== NCU08003 RSC complex subunit, Neurospora crassa [Q7SAN7] ==

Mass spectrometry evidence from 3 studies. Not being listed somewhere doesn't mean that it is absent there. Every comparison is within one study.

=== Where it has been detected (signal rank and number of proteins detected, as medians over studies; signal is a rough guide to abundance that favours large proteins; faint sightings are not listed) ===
* conidia | no. 290 of 3600 (1 study)
* cultured cells | no. 630 of 3200 (2 studies, 620 to 630)
* mycelium | no. 670 of 3600 (1 study)